== SRI (Sorcin) in Bos taurus ==

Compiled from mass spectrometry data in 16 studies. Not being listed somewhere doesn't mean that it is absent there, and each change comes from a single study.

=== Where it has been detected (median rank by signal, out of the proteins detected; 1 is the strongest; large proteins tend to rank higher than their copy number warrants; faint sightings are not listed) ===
- anterior pituitary  #590 of 3800 (1 study)
- MDBK cells  #580 of 3100 (1 study)
- MDBK cells (Bos taurus with Caprine alphaherpesvirus 1)  #620 of 3100 (1 study)
- arcuate nucleus  #760 of 4300 (1 study)
- testis  #780 of 4400 (1 study)
- corpus luteum  #510 of 1700 (1 study)
- cumulus cells  #720 of 2100 (1 study)
- endometrial epithelial cells  #720 of 1700 (1 study)
- cerebral cortex  #670 of 1200 (1 study)
- rumen epithelium  #1300 of 3000 (1 study)
- kidney  #2000 of 5200 (1 study)
- granulosa cells  #2000 of 4100 (1 study)
- blastocyst  #1500 of 2300 (1 study)

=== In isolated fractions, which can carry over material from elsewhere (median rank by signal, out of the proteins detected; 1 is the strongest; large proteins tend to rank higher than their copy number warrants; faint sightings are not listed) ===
- lens cortex, soluble fraction  #57 of 710 (1 study)
- lens cortex, insoluble fraction  #76 of 1200 (1 study)
- rod outer segments, membranes  #400 of 2900 (1 study)
- blood serum, filter-retained particles  #290 of 1100 (1 study)
- uterine fluid, extracellular vesicles  #560 of 2100 (1 study)

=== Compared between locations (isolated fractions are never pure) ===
- outer cortex region 1 vs outer cortex region 2 — insoluble fraction of lens cortex fiber cells from bovine lenses — 2.2-fold lower (n=4)
- outer cortex region 1 vs outer cortex region 2 — soluble fraction of lens cortex fiber cells from bovine lenses — 2-fold lower (n=4)
- outer cortex region 2 vs inner cortex — insoluble fraction of lens cortex fiber cells from bovine lenses — 1.6-fold lower (n=4)